## Chaetomium thermophilum Amidophosphoribosyltransferase-like protein (CTHT_0065840)

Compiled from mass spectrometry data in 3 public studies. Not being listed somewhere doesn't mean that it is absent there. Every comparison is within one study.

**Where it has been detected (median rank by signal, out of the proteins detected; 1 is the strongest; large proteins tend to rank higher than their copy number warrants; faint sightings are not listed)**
cultured cells  #2300 of 5000 (1 study)
mycelium  #2400 of 3700 (1 study)

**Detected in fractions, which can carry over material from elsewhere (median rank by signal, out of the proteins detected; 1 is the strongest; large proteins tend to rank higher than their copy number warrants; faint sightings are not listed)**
cultured cells, high-molecular-weight SEC fractions  #740 of 3000 (1 study)